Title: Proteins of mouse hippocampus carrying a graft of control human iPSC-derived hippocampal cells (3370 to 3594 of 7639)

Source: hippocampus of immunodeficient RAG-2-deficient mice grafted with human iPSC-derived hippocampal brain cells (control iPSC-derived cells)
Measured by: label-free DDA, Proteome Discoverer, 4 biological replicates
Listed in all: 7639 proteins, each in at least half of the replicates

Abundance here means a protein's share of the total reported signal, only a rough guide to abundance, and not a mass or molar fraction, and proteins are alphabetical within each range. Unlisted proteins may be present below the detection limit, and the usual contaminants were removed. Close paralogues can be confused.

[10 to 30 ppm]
Acadm Medium-chain specific acyl-CoA dehydrogenase, mitochondrial from Mus musculus
ACBD3 Golgi resident protein GCP60 from Homo sapiens
ACSS2 Acetyl-coenzyme A synthetase, cytoplasmic from Homo sapiens
Add2 Beta-adducin from Mus musculus
ADGRB1 Adhesion G protein-coupled receptor B1 from Homo sapiens
Agk Acylglycerol kinase, mitochondrial from Mus musculus
AGT Angiotensinogen from Homo sapiens
ANKMY2 Ankyrin repeat and MYND domain-containing protein 2 from Homo sapiens
Ap1s1 AP-1 complex subunit sigma-1A from Mus musculus
App Amyloid-beta precursor protein from Mus musculus
Arfgef1 Brefeldin A-inhibited guanine nucleotide-exchange protein 1 from Mus musculus
Arl1 ADP-ribosylation factor-like protein 1 from Mus musculus
ARL2 ADP-ribosylation factor-like protein 2 from Homo sapiens
ARSB Arylsulfatase B from Homo sapiens
Asah1 Acid ceramidase from Mus musculus
ATG4B Cysteine protease ATG4B from Homo sapiens
ATG7 Ubiquitin-like modifier-activating enzyme ATG7 from Homo sapiens
Atox1 Copper transport protein ATOX1 from Mus musculus
Atp6v1c1 V-type proton ATPase subunit C 1 from Mus musculus
ATP8A2 Phospholipid-transporting ATPase IB from Homo sapiens
BCKDK Branched-chain alpha-ketoacid dehydrogenase kinase from Homo sapiens
Bin1 Myc box-dependent-interacting protein 1 from Mus musculus
BPNT2 Golgi-resident adenosine 3',5'-bisphosphate 3'-phosphatase from Homo sapiens
BTBD17 BTB/POZ domain-containing protein 17 from Homo sapiens
BTN3A3 Butyrophilin subfamily 3 member A3 from Homo sapiens
C1qb Complement C1q subcomponent subunit B from Mus musculus
CA8 Carbonic anhydrase-related protein from Homo sapiens
CAMKK1 Calcium/calmodulin-dependent protein kinase kinase 1 from Homo sapiens
CAST Calpastatin from Homo sapiens
CC2D1A Coiled-coil and C2 domain-containing protein 1A from Homo sapiens
CD55 Complement decay-accelerating factor from Homo sapiens
CD99L2 CD99 antigen-like protein 2 from Homo sapiens
Cdh11 Cadherin-11 from Mus musculus
Chordc1 Cysteine and histidine-rich domain-containing protein 1 from Mus musculus
CIRBP Cold-inducible RNA-binding protein from Homo sapiens
Clip2 CAP-Gly domain-containing linker protein 2 from Mus musculus
CLMN Calmin from Homo sapiens
CNPY3 Protein canopy homolog 3 from Homo sapiens
Cntn2 Contactin-2 from Mus musculus
CPD Carboxypeptidase D from Homo sapiens
Cpsf3 Cleavage and polyadenylation specificity factor subunit 3 from Mus musculus
CSTF2 Cleavage stimulation factor subunit 2 from Homo sapiens
Cul2 Cullin-2 from Mus musculus
CYP51A1 Lanosterol 14-alpha demethylase from Homo sapiens
Dcaf7 DDB1- and CUL4-associated factor 7 from Mus musculus
DCTN3 Dynactin subunit 3 from Homo sapiens
Ddi2 Protein DDI1 homolog 2 from Mus musculus
DDRGK1 DDRGK domain-containing protein 1 from Homo sapiens
Dek Protein DEK from Mus musculus
DFFA DNA fragmentation factor subunit alpha from Homo sapiens
DGKI Diacylglycerol kinase iota from Homo sapiens
DHX36 ATP-dependent DNA/RNA helicase DHX36 from Homo sapiens
DOCK3 Dedicator of cytokinesis protein 3 from Homo sapiens
Dpp10 Inactive dipeptidyl peptidase 10 from Mus musculus
DPP6 A-type potassium channel modulatory protein DPP6 from Homo sapiens
Drg1 Developmentally-regulated GTP-binding protein 1 from Mus musculus
ECI1 Enoyl-CoA delta isomerase 1, mitochondrial from Homo sapiens
EFNB3 Ephrin-B3 from Homo sapiens
EIF2B1 Translation initiation factor eIF2B subunit alpha from Homo sapiens
EIF3B Eukaryotic translation initiation factor 3 subunit B from Homo sapiens
Eif4b Eukaryotic translation initiation factor 4B from Mus musculus
Eprs1 Bifunctional glutamate/proline--tRNA ligase from Mus musculus
ERMN Ermin from Homo sapiens
Ermn Ermin from Mus musculus
Farp1 FERM, ARHGEF and pleckstrin domain-containing protein 1 from Mus musculus
FBN1 Fibrillin-1 from Homo sapiens
Fbxl16 F-box/LRR-repeat protein 16 from Mus musculus
FBXO22 F-box only protein 22 from Homo sapiens
FTL Ferritin light chain from Homo sapiens
FUBP3 Far upstream element-binding protein 3 from Homo sapiens
Fxyd1 Phospholemman from Mus musculus
GALK1 Galactokinase from Homo sapiens
GCDH Glutaryl-CoA dehydrogenase, mitochondrial from Homo sapiens
GGA3 ADP-ribosylation factor-binding protein GGA3 from Homo sapiens
GGPS1 Geranylgeranyl pyrophosphate synthase from Homo sapiens
GIPC1 PDZ domain-containing protein GIPC1 from Homo sapiens
Gmfb Glia maturation factor beta from Mus musculus
GMPR2 GMP reductase 2 from Homo sapiens
GORASP2 Golgi reassembly-stacking protein 2 from Homo sapiens
GPD1L Glycerol-3-phosphate dehydrogenase 1-like protein from Homo sapiens
Guk1 Guanylate kinase from Mus musculus
HIGD1A HIG1 domain family member 1A, mitochondrial from Homo sapiens
Hp Haptoglobin from Mus musculus
ICA1 Islet cell autoantigen 1 from Homo sapiens
IGSF1 Immunoglobulin superfamily member 1 from Homo sapiens
Igsf8 Immunoglobulin superfamily member 8 from Mus musculus
INPP5A Inositol polyphosphate-5-phosphatase A from Homo sapiens
INPP5F Phosphatidylinositide phosphatase SAC2 from Homo sapiens
Iscu Iron-sulfur cluster assembly enzyme ISCU from Mus musculus
ITGB8 Integrin beta-8 from Homo sapiens
Kbtbd11 Kelch repeat and BTB domain-containing protein 11 from Mus musculus
Kcna1 Potassium voltage-gated channel subfamily A member 1 from Mus musculus
KCTD4 BTB/POZ domain-containing protein KCTD4 from Homo sapiens
KIAA1549 UPF0606 protein KIAA1549 from Homo sapiens
Kif21a Kinesin-like protein KIF21A from Mus musculus
L1cam Neural cell adhesion molecule L1 from Mus musculus
L2HGDH L-2-hydroxyglutarate dehydrogenase, mitochondrial from Homo sapiens
LGALS3BP Galectin-3-binding protein from Homo sapiens
LNPK Endoplasmic reticulum junction formation protein lunapark from Homo sapiens
LPP Lipoma-preferred partner from Homo sapiens
LRRFIP1 Leucine-rich repeat flightless-interacting protein 1 from Homo sapiens
LSM14A Protein LSM14 homolog A from Homo sapiens
LZIC Protein LZIC from Homo sapiens
Macf1 Microtubule-actin cross-linking factor 1, isoforms 1/2/3/4 from Mus musculus
Macroh2a1 Core histone macro-H2A.1 from Mus musculus
Magohb Protein mago nashi homolog 2 from Mus musculus
Mapk6 Mitogen-activated protein kinase 6 from Mus musculus
MCF2L Guanine nucleotide exchange factor DBS from Homo sapiens
Micu3 Calcium uptake protein 3, mitochondrial from Mus musculus
MPRIP Myosin phosphatase Rho-interacting protein from Homo sapiens
MRPL11 Large ribosomal subunit protein uL11m from Homo sapiens
MRPL15 Large ribosomal subunit protein uL15m from Homo sapiens
MT-ND2 NADH-ubiquinone oxidoreductase chain 2 from Homo sapiens
Mthfd1 C-1-tetrahydrofolate synthase, cytoplasmic from Mus musculus
Myh10 Myosin-10 from Mus musculus
Myh11 Myosin-11 from Mus musculus
Ncl Nucleolin from Mus musculus
Ndrg3 Protein NDRG3 from Mus musculus
Ndufs8 NADH dehydrogenase [ubiquinone] iron-sulfur protein 8, mitochondrial from Mus musculus
NEMF Ribosome quality control complex subunit NEMF from Homo sapiens
NFIA Nuclear factor 1 A-type from Homo sapiens
NHERF2 Na(+)/H(+) exchange regulatory cofactor NHE-RF2 from Homo sapiens
NPC2 NPC intracellular cholesterol transporter 2 from Homo sapiens
Nptxr Neuronal pentraxin receptor from Mus musculus
Nt5c 5'(3')-deoxyribonucleotidase, cytosolic type from Mus musculus
NUDT9 ADP-ribose pyrophosphatase, mitochondrial from Homo sapiens
NUMB Protein numb homolog from Homo sapiens
Oat Ornithine aminotransferase, mitochondrial from Mus musculus
Orm1 Alpha-1-acid glycoprotein 1 from Mus musculus
OTUB1 Ubiquitin thioesterase OTUB1 from Homo sapiens
Padi2 Protein-arginine deiminase type-2 from Mus musculus
Parva Alpha-parvin from Mus musculus
Pccb Propionyl-CoA carboxylase beta chain, mitochondrial from Mus musculus
Pck2 Phosphoenolpyruvate carboxykinase [GTP], mitochondrial from Mus musculus
Pcnp PEST proteolytic signal-containing nuclear protein from Mus musculus
PCSK1 Neuroendocrine convertase 1 from Homo sapiens
Pdia4 Protein disulfide-isomerase A4 from Mus musculus
Pdk2 [Pyruvate dehydrogenase (acetyl-transferring)] kinase isozyme 2, mitochondrial from Mus musculus
PDPK1 3-phosphoinositide-dependent protein kinase 1 from Homo sapiens
PDS5B Sister chromatid cohesion protein PDS5 homolog B from Homo sapiens
Pgbd5 PiggyBac transposable element-derived protein 5 from Mus musculus
Pgd 6-phosphogluconate dehydrogenase, decarboxylating from Mus musculus
PHLDB1 Pleckstrin homology-like domain family B member 1 from Homo sapiens
PIK3R2 Phosphatidylinositol 3-kinase regulatory subunit beta from Homo sapiens
Pitpnm2 Membrane-associated phosphatidylinositol transfer protein 2 from Mus musculus
Pkp4 Plakophilin-4 from Mus musculus
PLCH2 1-phosphatidylinositol 4,5-bisphosphate phosphodiesterase eta-2 from Homo sapiens
Polr2b DNA-directed RNA polymerase II subunit RPB2 from Mus musculus
Ppib Peptidyl-prolyl cis-trans isomerase B from Mus musculus
Ppil3 Peptidyl-prolyl cis-trans isomerase-like 3 from Mus musculus
PPP6R3 Serine/threonine-protein phosphatase 6 regulatory subunit 3 from Homo sapiens
Ppt1 Palmitoyl-protein thioesterase 1 from Mus musculus
Prkaca cAMP-dependent protein kinase catalytic subunit alpha from Mus musculus
PRRC2A Protein PRRC2A from Homo sapiens
Psmd5 26S proteasome non-ATPase regulatory subunit 5 from Mus musculus
Pten Phosphatidylinositol 3,4,5-trisphosphate 3-phosphatase and dual-specificity protein phosphatase PTEN from Mus musculus
PTGR2 Prostaglandin reductase 2 from Homo sapiens
Purb Transcriptional regulator protein Pur-beta from Mus musculus
PYM1 Partner of Y14 and mago from Homo sapiens
RAB22A Ras-related protein Rab-22A from Homo sapiens
RAB3B Ras-related protein Rab-3B from Homo sapiens
RAB9B Ras-related protein Rab-9B from Homo sapiens
RABGAP1L Rab GTPase-activating protein 1-like from Homo sapiens
RABL3 Rab-like protein 3 from Homo sapiens
RALGAPA1 Ral GTPase-activating protein subunit alpha-1 from Homo sapiens
Rap2c Ras-related protein Rap-2c from Mus musculus
RASA2 Ras GTPase-activating protein 2 from Homo sapiens
Rasal1 RasGAP-activating-like protein 1 from Mus musculus
RBM12 RNA-binding protein 12 from Homo sapiens
Rbm25 RNA-binding protein 25 from Mus musculus
RCAN1 Calcipressin-1 from Homo sapiens
RHOT1 Mitochondrial Rho GTPase 1 from Homo sapiens
RNF214 RING finger protein 214 from Homo sapiens
RNMT mRNA cap guanine-N(7) methyltransferase from Homo sapiens
RPA1 Replication protein A 70 kDa DNA-binding subunit from Homo sapiens
RPH3A Rabphilin-3A from Homo sapiens
Rpl3 Large ribosomal subunit protein uL3 from Mus musculus
RPS6KA3 Ribosomal protein S6 kinase alpha-3 from Homo sapiens
RTL8C Retrotransposon Gag-like protein 8C from Homo sapiens
S100b Protein S100-B from Mus musculus
Sbf1 Myotubularin-related protein 5 from Mus musculus
Scamp5 Secretory carrier-associated membrane protein 5 from Mus musculus
SCD5 Stearoyl-CoA desaturase 5 from Homo sapiens
SCO1 Protein SCO1 homolog, mitochondrial from Homo sapiens
SCYL1 N-terminal kinase-like protein from Homo sapiens
SEC11C Signal peptidase complex catalytic subunit SEC11C from Homo sapiens
SEMA4D Semaphorin-4D from Homo sapiens
Septin9 Septin-9 from Mus musculus
SERINC1 Serine incorporator 1 from Homo sapiens
SERPINF1 Pigment epithelium-derived factor from Homo sapiens
SF3A2 Splicing factor 3A subunit 2 from Homo sapiens
SH3GLB2 Endophilin-B2 from Homo sapiens
SKIC2 Superkiller complex protein 2 from Homo sapiens
Slc22a23 Solute carrier family 22 member 23 from Mus musculus
SLC4A8 Electroneutral sodium bicarbonate exchanger 1 from Homo sapiens
SLC8A2 Sodium/calcium exchanger 2 from Homo sapiens
SMAP2 Stromal membrane-associated protein 2 from Homo sapiens
SNRNP40 U5 small nuclear ribonucleoprotein 40 kDa protein from Homo sapiens
Snrpf Small nuclear ribonucleoprotein F from Mus musculus
Sptb Spectrin beta chain, erythrocytic from Mus musculus
SRA1 Steroid receptor RNA activator 1 from Homo sapiens
Ssrp1 FACT complex subunit SSRP1 from Mus musculus
St13 Hsc70-interacting protein from Mus musculus
STAU1 Double-stranded RNA-binding protein Staufen homolog 1 from Homo sapiens
STIM1 Stromal interaction molecule 1 from Homo sapiens
Stt3a Dolichyl-diphosphooligosaccharide--protein glycosyltransferase subunit STT3A from Mus musculus
STX4 Syntaxin-4 from Homo sapiens
SWAP70 Switch-associated protein 70 from Homo sapiens
SYT11 Synaptotagmin-11 from Homo sapiens
TAF15 TATA-binding protein-associated factor 2N from Homo sapiens
TBC1D17 TBC1 domain family member 17 from Homo sapiens
TERF2IP Telomeric repeat-binding factor 2-interacting protein 1 from Homo sapiens
Tfrc Transferrin receptor protein 1 from Mus musculus
Thbs4 Thrombospondin-4 from Mus musculus
TKFC Triokinase/FMN cyclase from Homo sapiens
Tmsb4x Thymosin beta-4 from Mus musculus
Tnks1bp1 182 kDa tankyrase-1-binding protein from Mus musculus
TRIM36 E3 ubiquitin-protein ligase TRIM36 from Homo sapiens
TSPAN7 Tetraspanin-7 from Homo sapiens
UMPS Uridine 5'-monophosphate synthase from Homo sapiens
Vps28 Vacuolar protein sorting-associated protein 28 homolog from Mus musculus
VPS33A Vacuolar protein sorting-associated protein 33A from Homo sapiens
Wfs1 Wolframin from Mus musculus
Ythdf3 YTH domain-containing family protein 3 from Mus musculus
ZNF512 Zinc finger protein 512 from Homo sapiens